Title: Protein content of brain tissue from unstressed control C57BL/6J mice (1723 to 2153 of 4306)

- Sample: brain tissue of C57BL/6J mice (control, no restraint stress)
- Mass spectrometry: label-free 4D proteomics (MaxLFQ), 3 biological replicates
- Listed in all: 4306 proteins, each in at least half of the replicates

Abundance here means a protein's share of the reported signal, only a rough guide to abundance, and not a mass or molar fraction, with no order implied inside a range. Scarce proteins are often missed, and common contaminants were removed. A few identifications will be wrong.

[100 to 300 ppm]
Aarsd1 (Alanyl-tRNA editing protein Aarsd1); Abcf2 (ATP-binding cassette sub-family F member 2); Abcf3 (ATP-binding cassette sub-family F member 3); Abhd10 (Palmitoyl-protein thioesterase ABHD10, mitochondrial); Acaca (Acetyl-CoA carboxylase 1); Acan (Aggrecan core protein); Acsf3 (Malonate--CoA ligase ACSF3, mitochondrial); Agap2 (Arf-GAP with GTPase, ANK repeat and PH domain-containing protein 2); Aifm1 (Apoptosis-inducing factor 1, mitochondrial); Aip (AH receptor-interacting protein); Akr1e2 (1,5-anhydro-D-fructose reductase); Ap1s1 (AP-1 complex subunit sigma-1A); App (Amyloid-beta precursor protein); Appl1 (DCC-interacting protein 13-alpha); Araf (Serine/threonine-protein kinase A-Raf); Arfgap2 (ADP-ribosylation factor GTPase-activating protein 2); Arhgap1 (Rho GTPase-activating protein 1); Arhgap35 (Rho GTPase-activating protein 35); Arhgef1 (Rho guanine nucleotide exchange factor 1); Arpc4 (Actin-related protein 2/3 complex subunit 4); Arsb (Arylsulfatase B); Atxn2l (Ataxin-2-like protein); Bcat1 (Branched-chain-amino-acid aminotransferase, cytosolic); Bcl2l13 (Bcl-2-like protein 13); Begain (Brain-enriched guanylate kinase-associated protein).
Blvra (Biliverdin reductase A); Bpgm (Bisphosphoglycerate mutase); Btbd17 (BTB/POZ domain-containing protein 17); Calcoco1 (Calcium-binding and coiled-coil domain-containing protein 1); Cbr4 (3-oxoacyl-[acyl-carrier-protein] reductase); Ccdc136 (Coiled-coil domain-containing protein 136); Cd200 (OX-2 membrane glycoprotein); Cd38 (ADP-ribosyl cyclase/cyclic ADP-ribose hydrolase 1); Cds2 (Phosphatidate cytidylyltransferase 2); Celf3 (CUGBP Elav-like family member 3); Cfap36 (Cilia- and flagella-associated protein 36); Chm (Rab proteins geranylgeranyltransferase component A 1); Chmp4b (Charged multivesicular body protein 4b); Chmp7 (Charged multivesicular body protein 7); Ckap4 (Cytoskeleton-associated protein 4); Clasp1 (CLIP-associating protein 1); Clcn3 (H(+)/Cl(-) exchange transporter 3); Clec2l (C-type lectin domain family 2 member L); Clmn (Calmin); Clvs1 (Clavesin-1); Cntnap2 (Contactin-associated protein-like 2); Coq3 (Ubiquinone biosynthesis O-methyltransferase, mitochondrial); Cpm (Carboxypeptidase M); Csnk1d (Casein kinase I isoform delta); Cst3 (Cystatin-C).
Cyria (CYFIP-related Rac1 interactor A); Cyth3 (Cytohesin-3); Dgkd (Diacylglycerol kinase delta); Diaph1 (Protein diaphanous homolog 1); Dkk3 (Dickkopf-related protein 3); Dock3 (Dedicator of cytokinesis protein 3); Dpp7 (Dipeptidyl peptidase 2); Drg2 (Developmentally-regulated GTP-binding protein 2); Dync1li2 (Cytoplasmic dynein 1 light intermediate chain 2); Eci2 (Enoyl-CoA delta isomerase 2); Ehd1 (EH domain-containing protein 1); Eif1 (Eukaryotic translation initiation factor 1); Eif3c (Eukaryotic translation initiation factor 3 subunit C); Eif6 (Eukaryotic translation initiation factor 6); Ephx2 (Bifunctional epoxide hydrolase 2); Eprs1 (Bifunctional glutamate/proline--tRNA ligase); Etfa (Electron transfer flavoprotein subunit alpha, mitochondrial); Etfdh (Electron transfer flavoprotein-ubiquinone oxidoreductase, mitochondrial); Exoc5 (Exocyst complex component 5); Fabp7 (Fatty acid-binding protein, brain); Faf2 (FAS-associated factor 2); Fam136a (Protein FAM136A); Fam81a (Protein FAM81A); Farsb (Phenylalanine--tRNA ligase beta subunit); Fhl1 (Four and a half LIM domains protein 1).
Fxr1 (RNA-binding protein FXR1); G3bp1 (Ras GTPase-activating protein-binding protein 1); Gdap1 (Ganglioside-induced differentiation-associated protein 1); Gltp (Glycolipid transfer protein); Gmppb (Mannose-1-phosphate guanylyltransferase catalytic subunit beta); Gpc4 (Glypican-4); Gramd1b (Protein Aster-B); Gsr (Glutathione reductase, mitochondrial); Hadha (Trifunctional enzyme subunit alpha, mitochondrial); Hdac11 (Histone deacetylase 11); Hnrnpul1 (Heterogeneous nuclear ribonucleoprotein U-like protein 1); Huwe1 (E3 ubiquitin-protein ligase HUWE1); Hycc2 (Hyccin 2); Ica1 (Islet cell autoantigen 1); Impdh2 (Inosine-5'-monophosphate dehydrogenase 2); Jph3 (Junctophilin-3); Kcna1 (Potassium voltage-gated channel subfamily A member 1); Kcnd3 (A-type voltage-gated potassium channel KCND3); Kctd16 (BTB/POZ domain-containing protein KCTD16); Klc1 (Kinesin light chain 1); Kpna1 (Importin subunit alpha-5); Kpna4 (Importin subunit alpha-3); Krt18 (Keratin, type I cytoskeletal 18); Ksr1 (Kinase suppressor of Ras 1); L2hgdh (L-2-hydroxyglutarate dehydrogenase, mitochondrial).
Lamb2 (Laminin subunit beta-2); Lims1 (LIM and senescent cell antigen-like-containing domain protein 1); Lin7a (Protein lin-7 homolog A); Macrod2 (ADP-ribose glycohydrolase MACROD2); Macroh2a2 (Core histone macro-H2A.2); Map2k2 (Dual specificity mitogen-activated protein kinase kinase 2); Map3k4 (Mitogen-activated protein kinase kinase kinase 4); Mccc1 (Methylcrotonoyl-CoA carboxylase subunit alpha, mitochondrial); Mctp1 (Multiple C2 and transmembrane domain-containing protein 1); Me2 (NAD-dependent malic enzyme, mitochondrial); Metap1 (Methionine aminopeptidase 1); Mipep (Mitochondrial intermediate peptidase); Mpp3 (MAGUK p55 subfamily member 3); mt-Co3 (Cytochrome c oxidase subunit 3); Mtmr1 (Phosphatidylinositol-3-phosphate phosphatase MTMR1); Mtmr6 (Phosphatidylinositol-3,5-bisphosphate 3-phosphatase MTMR6); Nap1l1 (Nucleosome assembly protein 1-like 1); Naxd (ATP-dependent (S)-NAD(P)H-hydrate dehydratase); Ncam2 (Neural cell adhesion molecule 2); Nck2 (Cytoplasmic protein NCK2); Ndel1 (Nuclear distribution protein nudE-like 1); Nmt1 (Glycylpeptide N-tetradecanoyltransferase 1); Nmt2 (Glycylpeptide N-tetradecanoyltransferase 2); Nomo1 (BOS complex subunit NOMO1); Nqo1 (NAD(P)H dehydrogenase [quinone] 1).
Nudt16l1 (Tudor-interacting repair regulator protein); Ocrl (Inositol polyphosphate 5-phosphatase OCRL); Pam (Peptidyl-glycine alpha-amidating monooxygenase); Pdpk1 (3-phosphoinositide-dependent protein kinase 1); Pgam5 (Serine/threonine-protein phosphatase PGAM5, mitochondrial); Pgls (6-phosphogluconolactonase); Phaf1 (Phagosome assembly factor 1); Pitpnm1 (Membrane-associated phosphatidylinositol transfer protein 1); Pkp4 (Plakophilin-4); Plcg1 (1-phosphatidylinositol 4,5-bisphosphate phosphodiesterase gamma-1); Plpp3 (Phospholipid phosphatase 3); Prdx4 (Peroxiredoxin-4); Psmb5 (Proteasome subunit beta type-5); Psmc6 (26S proteasome regulatory subunit 10B); Psmd13 (26S proteasome non-ATPase regulatory subunit 13); Psmd9 (26S proteasome non-ATPase regulatory subunit 9); Ptpra (Receptor-type tyrosine-protein phosphatase alpha); Pygl (Glycogen phosphorylase, liver form); Rab5a (Ras-related protein Rab-5A); Rap2c (Ras-related protein Rap-2c); Rftn1 (Raftlin); Rnh1 (Ribonuclease inhibitor); Rpl11 (Large ribosomal subunit protein uL5); Rpl13 (Large ribosomal subunit protein eL13); Rpl17 (Large ribosomal subunit protein uL22).
Rpl36a (Large ribosomal subunit protein eL42); Rplp2 (Large ribosomal subunit protein P2); Rps14 (Small ribosomal subunit protein uS11); Safb (Scaffold attachment factor B1); Sdr39u1 (Epimerase family protein SDR39U1); Serpinh1 (Serpin H1); Sgta (Small glutamine-rich tetratricopeptide repeat-containing protein alpha); Skt (Sickle tail protein); Slc25a51 (Mitochondrial nicotinamide adenine dinucleotide transporter SLC25A51); Slc30a1 (Proton-coupled zinc antiporter SLC30A1); Slc39a12 (Zinc transporter ZIP12); Sltm (SAFB-like transcription modulator); Smpd3 (Sphingomyelin phosphodiesterase 3); Snrpb (Small nuclear ribonucleoprotein-associated protein B); Sntb2 (Beta-2-syntrophin); Snx27 (Sorting nexin-27); Sorbs1 (Sorbin and SH3 domain-containing protein 1); Sos1 (Son of sevenless homolog 1); Spr (Sepiapterin reductase); Spta1 (Spectrin alpha chain, erythrocytic 1); Srsf7 (Serine/arginine-rich splicing factor 7); Stk32c (Serine/threonine-protein kinase 32C); Strap (Serine-threonine kinase receptor-associated protein); Syngr1 (Synaptogyrin-1); Tapt1 (Transmembrane anterior posterior transformation protein 1).
Tbc1d10a (TBC1 domain family member 10A); Tceal1 (Transcription elongation factor A protein-like 1); Tceal5 (Transcription elongation factor A protein-like 5); Them4 (Acyl-coenzyme A thioesterase THEM4); Thop1 (Thimet oligopeptidase); Thtpa (Thiamine-triphosphatase); Thumpd1 (THUMP domain-containing protein 1); Timm8a1 (Mitochondrial import inner membrane translocase subunit Tim8 A); Tln1 (Talin-1); Tmed2 (Transmembrane emp24 domain-containing protein 2); Tmem35a (Novel acetylcholine receptor chaperone); Tomm34 (Mitochondrial import receptor subunit TOM34); Tpd52 (Tumor protein D52); Tppp3 (Tubulin polymerization-promoting protein family member 3); Tsnax (Translin-associated protein X); Tusc3 (Dolichyl-diphosphooligosaccharide--protein glycosyltransferase subunit TUSC3); U2surp (U2 snRNP-associated SURP motif-containing protein); Ube2i (SUMO-conjugating enzyme UBC9); Ube3a (Ubiquitin-protein ligase E3A); Ubfd1 (Ubiquitin domain-containing protein UBFD1); Upf1 (Regulator of nonsense transcripts 1); Uprt (Uracil phosphoribosyltransferase homolog); Usp15 (Ubiquitin carboxyl-terminal hydrolase 15); Usp34 (Ubiquitin carboxyl-terminal hydrolase 34); Vipas39 (Spermatogenesis-defective protein 39 homolog).
Vps25 (Vacuolar protein-sorting-associated protein 25); Vps26b (Vacuolar protein sorting-associated protein 26B); Vps51 (Vacuolar protein sorting-associated protein 51 homolog); Vta1 (Vacuolar protein sorting-associated protein VTA1 homolog); Vwa8 (von Willebrand factor A domain-containing protein 8); Washc4 (WASH complex subunit 4); Wdr26 (WD repeat-containing protein 26); Wdr48 (WD repeat-containing protein 48); Wipf2 (WAS/WASL-interacting protein family member 2); Xpo1 (Exportin-1); Zc3h15 (Zinc finger CCCH domain-containing protein 15); Zyx (Zyxin).

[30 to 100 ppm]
Acads (Short-chain specific acyl-CoA dehydrogenase, mitochondrial); Acbd6 (Acyl-CoA-binding domain-containing protein 6); Acp2 (Lysosomal acid phosphatase); Actn2 (Alpha-actinin-2); Adcy1 (Adenylate cyclase type 1); Adhfe1 (Hydroxyacid-oxoacid transhydrogenase, mitochondrial); Afdn (Afadin); Agap3 (Arf-GAP with GTPase, ANK repeat and PH domain-containing protein 3); Ak2 (Adenylate kinase 2, mitochondrial); Akap5 (A-kinase anchor protein 5); Akt3 (RAC-gamma serine/threonine-protein kinase); Amer2 (APC membrane recruitment protein 2); Apba1 (Amyloid-beta A4 precursor protein-binding family A member 1); Armc6 (Armadillo repeat-containing protein 6); Arpin (Arpin).
Ash2l (Set1/Ash2 histone methyltransferase complex subunit ASH2); Atl3 (Atlastin-3); Atp9a (Probable phospholipid-transporting ATPase IIA); Bag3 (BAG family molecular chaperone regulator 3); Bcas1 (Breast carcinoma-amplified sequence 1 homolog); Bcas3 (BCAS3 microtubule associated cell migration factor); Bles03 (UPF0696 protein C11orf68 homolog); Braf (Serine/threonine-protein kinase B-raf); Brinp1 (BMP/retinoic acid-inducible neural-specific protein 1); Bsdc1 (BSD domain-containing protein 1); C3 (Complement C3); Ca14 (Carbonic anhydrase 14); Calb2 (Calretinin); Cavin1 (Caveolae-associated protein 1); Cc2d1a (Coiled-coil and C2 domain-containing protein 1A).
Ccdc124 (Coiled-coil domain-containing protein 124); Ccdc25 (Coiled-coil domain-containing protein 25); Cdc42bpa (Serine/threonine-protein kinase MRCK alpha); Cdc42bpb (Serine/threonine-protein kinase MRCK beta); Cdkl5 (Cyclin-dependent kinase-like 5); Cend1 (Cell cycle exit and neuronal differentiation protein 1); Chd4 (Chromodomain-helicase-DNA-binding protein 4); Chkb (Choline/ethanolamine kinase); Chp1 (Calcineurin B homologous protein 1); Ciapin1 (Anamorsin); Cmpk2 (UMP-CMP kinase 2, mitochondrial); Cnot1 (CCR4-NOT transcription complex subunit 1); Cnpy2 (Protein canopy homolog 2); Commd10 (COMM domain-containing protein 10); Copg2 (Coatomer subunit gamma-2).
Cops8 (COP9 signalosome complex subunit 8); Cpne3 (Copine-3); Cpne4 (Copine-4); Cpt1c (Palmitoyl thioesterase CPT1C); Crat (Carnitine O-acetyltransferase); Cse1l (Exportin-2); Cul4a (Cullin-4A); Cyp46a1 (Cholesterol 24-hydroxylase); Dagla (Diacylglycerol lipase-alpha); Ddc (Aromatic-L-amino-acid decarboxylase); Ddn (Dendrin); Dgkh (Diacylglycerol kinase eta); Dhodh (Dihydroorotate dehydrogenase (quinone), mitochondrial); Dhx36 (ATP-dependent DNA/RNA helicase DHX36); Dock9 (Dedicator of cytokinesis protein 9).
Dpp3 (Dipeptidyl peptidase 3); Dst (Dystonin); Echdc1 (Ethylmalonyl-CoA decarboxylase); Elfn1 (Protein ELFN1); Emd (Emerin); Entpd2 (Ectonucleoside triphosphate diphosphohydrolase 2); Erp29 (Endoplasmic reticulum resident protein 29); Etf1 (Eukaryotic peptide chain release factor subunit 1); Exoc8 (Exocyst complex component 8); Fam162a (Protein FAM162A); Fgf12 (Fibroblast growth factor 12); Fibcd1 (Fibrinogen C domain-containing protein 1); Fibp (Acidic fibroblast growth factor intracellular-binding protein); Fmn2 (Formin-2); Fto (Alpha-ketoglutarate-dependent dioxygenase FTO).
Gatad2b (Transcriptional repressor p66-beta); Gorasp2 (Golgi reassembly-stacking protein 2); Gphn (Gephyrin); Gprc5b (G-protein coupled receptor family C group 5 member B); Gpt2 (Alanine aminotransferase 2); Gria3 (Glutamate receptor 3); Gstk1 (Glutathione S-transferase kappa 1); Gucy1b1 (Guanylate cyclase soluble subunit beta-1); Haghl (Hydroxyacylglutathione hydrolase-like protein); Hapln4 (Hyaluronan and proteoglycan link protein 4); Hid1 (Protein HID1); Hint3 (Adenosine 5'-monophosphoramidase HINT3); Htt (Huntingtin); Ipo7 (Importin-7); Itgav (Integrin alpha-V).
Itgb1 (Integrin beta-1); Itgb8 (Integrin beta-8); Jph1 (Junctophilin-1); Kbtbd11 (Kelch repeat and BTB domain-containing protein 11); Kcnab1 (Voltage-gated potassium channel subunit beta-1); Kng1 (Kininogen-1); Lclat1 (Lysocardiolipin acyltransferase 1); Letm1 (Mitochondrial proton/calcium exchanger protein); Letmd1 (LETM1 domain-containing protein 1); Llgl1 (Lethal(2) giant larvae protein homolog 1); Lmtk3 (Serine/threonine-protein kinase LMTK3); Lnpk (Endoplasmic reticulum junction formation protein lunapark); Lpcat1 (Lysophosphatidylcholine acyltransferase 1); Lrfn5 (Leucine-rich repeat and fibronectin type-III domain-containing protein 5); Lrpap1 (Alpha-2-macroglobulin receptor-associated protein).
Lrrc8a (Volume-regulated anion channel subunit LRRC8A); Lrrtm1 (Leucine-rich repeat transmembrane neuronal protein 1); Lypla2 (Acyl-protein thioesterase 2); M6pr (Cation-dependent mannose-6-phosphate receptor); Maea (E3 ubiquitin-protein transferase MAEA); Magi2 (Membrane-associated guanylate kinase, WW and PDZ domain-containing protein 2); Map2k7 (Dual specificity mitogen-activated protein kinase kinase 7); Mast1 (Microtubule-associated serine/threonine-protein kinase 1); Mast3 (Microtubule-associated serine/threonine-protein kinase 3); Mdp1 (Magnesium-dependent phosphatase 1); Mlec (Malectin); Mob1b/Mob1a (MOB kinase activator 1B); Mrpl39 (Large ribosomal subunit protein mL39); Msn (Moesin); Mtmr12 (Myotubularin-related protein 12).
Myh11 (Myosin-11); Myh14 (Myosin-14); Myl12b (Myosin regulatory light chain 12B); Naa15 (N-alpha-acetyltransferase 15, NatA auxiliary subunit); Naaa (N-acylethanolamine-hydrolyzing acid amidase); Nagk (N-acetyl-D-glucosamine kinase); Nav1 (Neuron navigator 1); Ndufaf2 (NADH dehydrogenase [ubiquinone] 1 alpha subcomplex assembly factor 2); Negr1 (Neuronal growth regulator 1); Nmral1 (NmrA-like family domain-containing protein 1); Nptxr (Neuronal pentraxin receptor); Nsfl1c (NSFL1 cofactor p47); Ociad1 (OCIA domain-containing protein 1); Otud7b (OTU domain-containing protein 7B); Pacs2 (Phosphofurin acidic cluster sorting protein 2).
Pde4a (3',5'-cyclic-AMP phosphodiesterase 4A); Pdhx (Pyruvate dehydrogenase protein X component, mitochondrial); Pdia6 (Protein disulfide-isomerase A6); Pdk2 ([Pyruvate dehydrogenase (acetyl-transferring)] kinase isozyme 2, mitochondrial); Pdpr (Pyruvate dehydrogenase phosphatase regulatory subunit, mitochondrial); Pea15 (Astrocytic phosphoprotein PEA-15); Pgs1 (CDP-diacylglycerol--glycerol-3-phosphate 3-phosphatidyltransferase, mitochondrial); Phf5a (PHD finger-like domain-containing protein 5A); Phpt1 (14 kDa phosphohistidine phosphatase); Pik3r2 (Phosphatidylinositol 3-kinase regulatory subunit beta); Plaa (Phospholipase A-2-activating protein); Plxna1 (Plexin-A1); Pnn (Pinin); Pnpla8 (Calcium-independent phospholipase A2-gamma); Pnpt1 (Polyribonucleotide nucleotidyltransferase 1, mitochondrial).
Ppa2 (Inorganic pyrophosphatase 2, mitochondrial); Ppat (Amidophosphoribosyltransferase); Ppp1r11 (E3 ubiquitin-protein ligase PPP1R11); Ppp6r3 (Serine/threonine-protein phosphatase 6 regulatory subunit 3); Prickle2 (Prickle-like protein 2); Prkab2 (5'-AMP-activated protein kinase subunit beta-2); Prmt1 (Protein arginine N-methyltransferase 1); Prune1 (Exopolyphosphatase PRUNE1); Psma2 (Proteasome subunit alpha type-2); Psma5 (Proteasome subunit alpha type-5); Psmd14 (26S proteasome non-ATPase regulatory subunit 14); Psme1 (Proteasome activator complex subunit 1); Pspc1 (Paraspeckle component 1); Ptprn (Receptor-type tyrosine-protein phosphatase-like N); Rabep1 (Rab GTPase-binding effector protein 1).
Ralgapb (Ral GTPase-activating protein subunit beta); Rangap1 (Ran GTPase-activating protein 1); Rap1b (Ras-related protein Rap-1b); Rcn1 (Reticulocalbin-1); Rftn2 (Raftlin-2); Rmnd1 (Required for meiotic nuclear division protein 1 homolog); Rpl15 (Large ribosomal subunit protein eL15); Rps24 (Small ribosomal subunit protein eS24); Rptor (Regulatory-associated protein of mTOR); Rraga (Ras-related GTP-binding protein A); Sart3 (Spliceosome associated factor 3, U4/U6 recycling protein); Scamp1 (Secretory carrier-associated membrane protein 1); Sec13 (Protein SEC13 homolog); Sec16a (Protein transport protein Sec16A); Seh1l (Nucleoporin SEH1).
Sez6l (Seizure 6-like protein); Sh3bgrl (Adapter Sh3bgrl); Sh3bgrl2 (SH3 domain-binding glutamic acid-rich-like protein 2); Sh3gl1 (Endophilin-A2); Slc1a4 (Neutral amino acid transporter A); Slc25a16 (Solute carrier family 25 member 16); Slc32a1 (Vesicular inhibitory amino acid transporter); Slc39a6 (Zinc transporter ZIP6); Slk (STE20-like serine/threonine-protein kinase); Sms (Spermine synthase); Snrnp200 (U5 small nuclear ribonucleoprotein 200 kDa helicase); Snx2 (Sorting nexin-2); Spg7 (Mitochondrial inner membrane m-AAA protease component paraplegin); Srrt (Serrate RNA effector molecule homolog); Stim1 (Stromal interaction molecule 1).
Stk38l (Serine/threonine-protein kinase 38-like); Stx6 (Syntaxin-6); Stxbp6 (Syntaxin-binding protein 6); Syt5 (Synaptotagmin-5); Tanc1 (Protein TANC1); Tars2 (Threonine--tRNA ligase, mitochondrial); Tbcb (Tubulin-folding cofactor B); Tbce (Tubulin-specific chaperone E); Tjp1 (Tight junction protein 1); Tm9sf2 (Transmembrane 9 superfamily member 2); Tmem132a (Transmembrane protein 132A); Tmem38a (Trimeric intracellular cation channel type A); Top2b (DNA topoisomerase 2-beta); Trim3 (Tripartite motif-containing protein 3); Ttyh3 (Protein tweety homolog 3).
Txnl1 (Thioredoxin-like protein 1); Uap1l1 (UDP-N-acetylhexosamine pyrophosphorylase-like protein 1); Ubl3 (Ubiquitin-like protein 3); Vkorc1l1 (Vitamin K epoxide reductase complex subunit 1-like protein 1); Vps13a (Intermembrane lipid transfer protein VPS13A); Wasl (Actin nucleation-promoting factor WASL); Wdfy3 (WD repeat and FYVE domain-containing protein 3); Ykt6 (Synaptobrevin homolog YKT6); Ythdf1 (YTH domain-containing family protein 1).